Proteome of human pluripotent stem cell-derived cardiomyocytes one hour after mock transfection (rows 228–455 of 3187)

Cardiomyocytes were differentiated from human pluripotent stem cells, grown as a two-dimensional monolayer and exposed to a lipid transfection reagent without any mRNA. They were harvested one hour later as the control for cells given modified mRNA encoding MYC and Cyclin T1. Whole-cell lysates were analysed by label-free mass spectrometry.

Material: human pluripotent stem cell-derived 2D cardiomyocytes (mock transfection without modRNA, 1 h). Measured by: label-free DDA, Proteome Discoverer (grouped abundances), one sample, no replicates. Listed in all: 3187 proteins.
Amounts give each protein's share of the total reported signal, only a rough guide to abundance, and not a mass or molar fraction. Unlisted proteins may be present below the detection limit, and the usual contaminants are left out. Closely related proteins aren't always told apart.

| gene | name | amount (%) |
| --- | --- | --- |
| RPL3 | Large ribosomal subunit protein uL3 | 0.064 |
| JUP | Junction plakoglobin | 0.064 |
| PDHA1 | Pyruvate dehydrogenase E1 component subunit alpha, somatic form, mitochondrial | 0.064 |
| ADH5 | Alcohol dehydrogenase class-3 | 0.063 |
| SFPQ | Splicing factor, proline- and glutamine-rich | 0.063 |
| RPS3 | Small ribosomal subunit protein uS3 | 0.063 |
| CCT3 | T-complex protein 1 subunit gamma | 0.063 |
| LMO7 | LIM domain only protein 7 | 0.062 |
| RACK1 | Small ribosomal subunit protein RACK1 | 0.062 |
| RPLP0 | Large ribosomal subunit protein uL10 | 0.062 |
| KTN1 | Kinectin | 0.062 |
| NDUFS1 | NADH-ubiquinone oxidoreductase 75 kDa subunit, mitochondrial | 0.062 |
| DHX9 | ATP-dependent RNA helicase A | 0.061 |
| EIF5A | Eukaryotic translation initiation factor 5A-1 | 0.061 |
| H2BC18 | Histone H2B type 2-F | 0.061 |
| XRCC5 | X-ray repair cross-complementing protein 5 | 0.061 |
| GOT2 | Aspartate aminotransferase, mitochondrial | 0.061 |
| SLC25A12 | Electrogenic aspartate/glutamate antiporter SLC25A12, mitochondrial | 0.06 |
| IDH3A | Isocitrate dehydrogenase [NAD] subunit alpha, mitochondrial | 0.06 |
| NDUFAB1 | Acyl carrier protein, mitochondrial | 0.06 |
| NDUFA7 | NADH dehydrogenase [ubiquinone] 1 alpha subcomplex subunit 7 | 0.06 |
| CCT6A | T-complex protein 1 subunit zeta | 0.06 |
| DDX17 | Probable ATP-dependent RNA helicase DDX17 | 0.06 |
| SMYD1 | Histone-lysine N-methyltransferase SMYD1 | 0.059 |
| HNRNPD | Heterogeneous nuclear ribonucleoprotein D0 | 0.059 |
| PSMB5 | Proteasome subunit beta type-5 | 0.059 |
| SUCLA2 | Succinate--CoA ligase [ADP-forming] subunit beta, mitochondrial | 0.058 |
| RAN | GTP-binding nuclear protein Ran | 0.058 |
| HNRNPA3 | Heterogeneous nuclear ribonucleoprotein A3 | 0.058 |
| HNRNPL | Heterogeneous nuclear ribonucleoprotein L | 0.058 |
| CTSB | Cathepsin B | 0.057 |
| SLC25A6 | ADP/ATP translocase 3 | 0.057 |
| ECHS1 | Enoyl-CoA hydratase, mitochondrial | 0.057 |
| ILF3 | Interleukin enhancer-binding factor 3 | 0.057 |
| HSPA4 | Heat shock 70 kDa protein 4 | 0.057 |
| CISD1 | CDGSH iron-sulfur domain-containing protein 1 | 0.057 |
| HNRNPH1 | Heterogeneous nuclear ribonucleoprotein H | 0.057 |
| EPRS1 | Bifunctional glutamate/proline--tRNA ligase | 0.057 |
| GLUD1 | Glutamate dehydrogenase 1, mitochondrial | 0.057 |
| CALU | Calumenin | 0.057 |
| PRDX5 | Peroxiredoxin-5, mitochondrial | 0.057 |
| RPL15 | Large ribosomal subunit protein eL15 | 0.056 |
| FN1 | Fibronectin | 0.056 |
| NPEPPS | Puromycin-sensitive aminopeptidase | 0.056 |
| RPS18 | Small ribosomal subunit protein uS13 | 0.056 |
| TUBB6 | Tubulin beta-6 chain | 0.056 |
| YBX1 | Y-box-binding protein 1 | 0.055 |
| CCT7 | T-complex protein 1 subunit eta | 0.055 |
| DLAT | Dihydrolipoyllysine-residue acetyltransferase component of pyruvate dehydrogenase complex, mitochondrial | 0.054 |
| PSAP | Prosaposin | 0.053 |
| TPM2 | Tropomyosin beta chain | 0.053 |
| DMD | Dystrophin | 0.053 |
| SLC8A1 | Sodium/calcium exchanger 1 | 0.053 |
| CCT4 | T-complex protein 1 subunit delta | 0.052 |
| EEF1D | Elongation factor 1-delta | 0.052 |
| CKAP4 | Cytoskeleton-associated protein 4 | 0.052 |
| AIFM1 | Apoptosis-inducing factor 1, mitochondrial | 0.051 |
| PRKAR1A | cAMP-dependent protein kinase type I-alpha regulatory subunit | 0.051 |
| UCHL1 | Ubiquitin carboxyl-terminal hydrolase isozyme L1 | 0.051 |
| MYL12B | Myosin regulatory light chain 12B | 0.051 |
| EEF1A2 | Elongation factor 1-alpha 2 | 0.051 |
| COX6C | Cytochrome c oxidase subunit 6C | 0.05 |
| PYGL | Glycogen phosphorylase, liver form | 0.05 |
| SMARCA5 | SWI/SNF-related matrix-associated actin-dependent regulator of chromatin subfamily A member 5 | 0.05 |
| RPS9 | Small ribosomal subunit protein uS4 | 0.05 |
| CAND1 | Cullin-associated NEDD8-dissociated protein 1 | 0.05 |
| HNRNPF | Heterogeneous nuclear ribonucleoprotein F | 0.05 |
| PSMD2 | 26S proteasome non-ATPase regulatory subunit 2 | 0.05 |
| OPA1 | Dynamin-like GTPase OPA1, mitochondrial | 0.049 |
| ETFA | Electron transfer flavoprotein subunit alpha, mitochondrial | 0.049 |
| RPS11 | Small ribosomal subunit protein uS17 | 0.049 |
| HNRNPC | Heterogeneous nuclear ribonucleoproteins C1/C2 | 0.049 |
| CTNNB1 | Catenin beta-1 | 0.049 |
| NACA | Nascent polypeptide-associated complex subunit alpha, muscle-specific form | 0.049 |
| PALM2AKAP2 | PALM2-AKAP2 fusion protein | 0.049 |
| EHD1 | EH domain-containing protein 1 | 0.048 |
| ANK3 | Ankyrin-3 | 0.048 |
| GLO1 | Lactoylglutathione lyase | 0.048 |
| ADPRHL1 | Inactive ADP-ribosyltransferase ARH2 | 0.048 |
| ANP32A | Acidic leucine-rich nuclear phosphoprotein 32 family member A | 0.048 |
| RPSA | Small ribosomal subunit protein uS2 | 0.047 |
| RPL5 | Large ribosomal subunit protein uL18 | 0.047 |
| RPL8 | Large ribosomal subunit protein uL2 | 0.047 |
| LMNB2 | Lamin-B2 | 0.046 |
| COX5B | Cytochrome c oxidase subunit 5B, mitochondrial | 0.046 |
| CAPN2 | Calpain-2 catalytic subunit | 0.046 |
| GANAB | Neutral alpha-glucosidase AB | 0.046 |
| HMGB2 | High mobility group protein B2 | 0.046 |
| APEX1 | DNA repair nuclease/redox regulator APEX1 | 0.045 |
| ACAA2 | 3-ketoacyl-CoA thiolase, mitochondrial | 0.045 |
| ACADVL | Very long-chain specific acyl-CoA dehydrogenase, mitochondrial | 0.044 |
| IARS1 | Isoleucine--tRNA ligase, cytoplasmic | 0.044 |
| PGD | 6-phosphogluconate dehydrogenase, decarboxylating | 0.044 |
| DDX39B | Spliceosome RNA helicase DDX39B | 0.044 |
| CLIC1 | Chloride intracellular channel protein 1 | 0.044 |
| RPS12 | Small ribosomal subunit protein eS12 | 0.043 |
| PA2G4 | Proliferation-associated protein 2G4 | 0.043 |
| AGL | Glycogen debranching enzyme | 0.043 |
| VDAC3 | Non-selective voltage-gated ion channel VDAC3 | 0.043 |
| EPB41L3 | Band 4.1-like protein 3 | 0.042 |
| ABLIM1 | Actin-binding LIM protein 1 | 0.042 |
| DBN1 | Drebrin | 0.042 |
| NAP1L1 | Nucleosome assembly protein 1-like 1 | 0.042 |
| KIF5B | Kinesin-1 heavy chain | 0.042 |
| RPL10A | Large ribosomal subunit protein uL1 | 0.042 |
| ATP6V1B2 | V-type proton ATPase subunit B, brain isoform | 0.041 |
| CAPZB | F-actin-capping protein subunit beta | 0.041 |
| BSG | Basigin | 0.041 |
| IARS2 | Isoleucine--tRNA ligase, mitochondrial | 0.041 |
| EIF3A | Eukaryotic translation initiation factor 3 subunit A | 0.041 |
| PPP1R12B | Protein phosphatase 1 regulatory subunit 12B | 0.041 |
| SUCLG1 | Succinate--CoA ligase [ADP/GDP-forming] subunit alpha, mitochondrial | 0.041 |
| TMSB4X | Thymosin beta-4 | 0.041 |
| PDCD6IP | Programmed cell death 6-interacting protein | 0.041 |
| ATP5MG | ATP synthase F(0) complex subunit g, mitochondrial | 0.041 |
| SNTA1 | Alpha-1-syntrophin | 0.04 |
| DECR1 | 2,4-dienoyl-CoA reductase [(3E)-enoyl-CoA-producing], mitochondrial | 0.04 |
| RPL13 | Large ribosomal subunit protein eL13 | 0.04 |
| SRSF3 | Serine/arginine-rich splicing factor 3 | 0.04 |
| HSPB2 | Heat shock protein beta-2 | 0.04 |
| ALDH4A1 | Delta-1-pyrroline-5-carboxylate dehydrogenase, mitochondrial | 0.039 |
| CHCHD3 | MICOS complex subunit MIC19 | 0.039 |
| UQCRFS1 | Cytochrome b-c1 complex subunit Rieske, mitochondrial | 0.039 |
| PDIA4 | Protein disulfide-isomerase A4 | 0.039 |
| HSD17B10 | 3-hydroxyacyl-CoA dehydrogenase type-2 | 0.039 |
| SET | Protein SET | 0.039 |
| SSB | Lupus La protein | 0.039 |
| CYB5R3 | NADH-cytochrome b5 reductase 3 | 0.039 |
| TRIM28 | Transcription intermediary factor 1-beta | 0.039 |
| GBE1 | 1,4-alpha-glucan-branching enzyme | 0.039 |
| RNH1 | Ribonuclease inhibitor | 0.039 |
| QPRT | Nicotinate-nucleotide pyrophosphorylase [carboxylating] | 0.039 |
| SND1 | Staphylococcal nuclease domain-containing protein 1 | 0.038 |
| PYGM | Glycogen phosphorylase, muscle form | 0.038 |
| DCTN2 | Dynactin subunit 2 | 0.038 |
| ARF3 | ADP-ribosylation factor 3 | 0.038 |
| SEPTIN7 | Septin-7 | 0.038 |
| HSPG2 | Basement membrane-specific heparan sulfate proteoglycan core protein | 0.038 |
| CAVIN1 | Caveolae-associated protein 1 | 0.037 |
| FKBP3 | Peptidyl-prolyl cis-trans isomerase FKBP3 | 0.037 |
| RPL26 | Large ribosomal subunit protein uL24 | 0.037 |
| ACOT1 | Acyl-coenzyme A thioesterase 1 | 0.037 |
| AFG3L2 | Mitochondrial inner membrane m-AAA protease component AFG3L2 | 0.037 |
| RPS8 | Small ribosomal subunit protein eS8 | 0.036 |
| ACADM | Medium-chain specific acyl-CoA dehydrogenase, mitochondrial | 0.036 |
| SERBP1 | SERPINE1 mRNA-binding protein 1 | 0.036 |
| DDX1 | ATP-dependent RNA helicase DDX1 | 0.036 |
| NPC2 | NPC intracellular cholesterol transporter 2 | 0.036 |
| ACAT1 | Acetyl-CoA acetyltransferase, mitochondrial | 0.036 |
| ECI1 | Enoyl-CoA delta isomerase 1, mitochondrial | 0.036 |
| ENO2 | Gamma-enolase | 0.036 |
| CDH2 | Cadherin-2 | 0.036 |
| NDUFV1 | NADH dehydrogenase [ubiquinone] flavoprotein 1, mitochondrial | 0.036 |
| PLIN3 | Perilipin-3 | 0.036 |
| NASP | Nuclear autoantigenic sperm protein | 0.035 |
| BAG3 | BAG family molecular chaperone regulator 3 | 0.035 |
| USP5 | Ubiquitin carboxyl-terminal hydrolase 5 | 0.035 |
| RPS20 | Small ribosomal subunit protein uS10 | 0.035 |
| GATD3B | Glutamine amidotransferase-like class 1 domain-containing protein 3B, mitochondrial | 0.035 |
| AK3 | GTP:AMP phosphotransferase AK3, mitochondrial | 0.035 |
| YWHAH | 14-3-3 protein eta | 0.035 |
| HINT1 | Adenosine 5'-monophosphoramidase HINT1 | 0.035 |
| YWHAG | 14-3-3 protein gamma | 0.035 |
| CTTN | Src substrate cortactin | 0.034 |
| MGST3 | Glutathione S-transferase 3, mitochondrial | 0.034 |
| CALD1 | Caldesmon | 0.034 |
| PPP1CB | Serine/threonine-protein phosphatase PP1-beta catalytic subunit | 0.034 |
| PABPC4 | Polyadenylate-binding protein 4 | 0.034 |
| SPTB | Spectrin beta chain, erythrocytic | 0.034 |
| ATIC | Bifunctional purine biosynthesis protein ATIC | 0.033 |
| CYB5R1 | NADH-cytochrome b5 reductase 1 | 0.033 |
| H3C1 | Histone H3.1 | 0.033 |
| COX6B1 | Cytochrome c oxidase subunit 6B1 | 0.033 |
| RARS1 | Arginine--tRNA ligase, cytoplasmic | 0.033 |
| ECH1 | Delta(3,5)-Delta(2,4)-dienoyl-CoA isomerase, mitochondrial | 0.033 |
| FAM162A | Protein FAM162A | 0.033 |
| CAPNS1 | Calpain small subunit 1 | 0.033 |
| CTSD | Cathepsin D | 0.033 |
| TARS1 | Threonine--tRNA ligase 1, cytoplasmic | 0.032 |
| PRKCSH | Glucosidase 2 subunit beta | 0.032 |
| KHSRP | Far upstream element-binding protein 2 | 0.032 |
| MTCH2 | Mitochondrial carrier homolog 2 | 0.032 |
| IVD | Isovaleryl-CoA dehydrogenase, mitochondrial | 0.032 |
| GSTO1 | Glutathione S-transferase omega-1 | 0.032 |
| NDUFA4 | Cytochrome c oxidase subunit NDUFA4 | 0.032 |
| KRT19 | Keratin, type I cytoskeletal 19 | 0.032 |
| CTNND1 | Catenin delta-1 | 0.032 |
| ATP2B4 | Plasma membrane calcium-transporting ATPase 4 | 0.032 |
| ARPC2 | Actin-related protein 2/3 complex subunit 2 | 0.032 |
| COPA | Coatomer subunit alpha | 0.032 |
| HNRNPR | Heterogeneous nuclear ribonucleoprotein R | 0.032 |
| SLC25A11 | Mitochondrial 2-oxoglutarate/malate carrier protein | 0.032 |
| RPS7 | Small ribosomal subunit protein eS7 | 0.032 |
| SFXN1 | Sideroflexin-1 | 0.032 |
| ARL6IP5 | PRA1 family protein 3 | 0.031 |
| HYOU1 | Hypoxia up-regulated protein 1 | 0.031 |
| QARS1 | Glutamine--tRNA ligase | 0.031 |
| IDH3B | Isocitrate dehydrogenase [NAD] subunit beta, mitochondrial | 0.031 |
| RPL27 | Large ribosomal subunit protein eL27 | 0.031 |
| CD59 | CD59 glycoprotein | 0.031 |
| DDB1 | DNA damage-binding protein 1 | 0.031 |
| PGM5 | Phosphoglucomutase-like protein 5 | 0.031 |
| RHOA | Transforming protein RhoA | 0.03 |
| STMN1 | Stathmin | 0.03 |
| IGF2BP3 | Insulin-like growth factor 2 mRNA-binding protein 3 | 0.03 |
| MTHFD1 | C-1-tetrahydrofolate synthase, cytoplasmic | 0.03 |
| BCAM | Basal cell adhesion molecule | 0.03 |
| DSTN | Destrin | 0.03 |
| RPL17 | Large ribosomal subunit protein uL22 | 0.03 |
| TMOD1 | Tropomodulin-1 | 0.03 |
| RAB11B | Ras-related protein Rab-11B | 0.03 |
| FERMT2 | Fermitin family homolog 2 | 0.03 |
| SEC31A | Protein transport protein Sec31A | 0.03 |
| IDH1 | Isocitrate dehydrogenase [NADP] cytoplasmic | 0.03 |
| FUS | RNA-binding protein FUS | 0.03 |
| DLST | Dihydrolipoyllysine-residue succinyltransferase component of 2-oxoglutarate dehydrogenase complex, mitochondrial | 0.03 |
| PAFAH1B1 | Platelet-activating factor acetylhydrolase IB subunit beta | 0.03 |
| PSME1 | Proteasome activator complex subunit 1 | 0.029 |
| SDHB | Succinate dehydrogenase [ubiquinone] iron-sulfur subunit, mitochondrial | 0.029 |
| UBE2L3 | Ubiquitin-conjugating enzyme E2 L3 | 0.029 |
| TAGLN2 | Transgelin-2 | 0.029 |
| CYC1 | Cytochrome c1, heme protein, mitochondrial | 0.029 |
| RPS5 | Small ribosomal subunit protein uS7 | 0.029 |
| UQCRH | Cytochrome b-c1 complex subunit 6, mitochondrial | 0.029 |
| HDGF | Hepatoma-derived growth factor | 0.029 |
| NDUFS2 | NADH dehydrogenase [ubiquinone] iron-sulfur protein 2, mitochondrial | 0.029 |
| RPLP2 | Large ribosomal subunit protein P2 | 0.029 |
| TUBB4A | Tubulin beta-4A chain | 0.029 |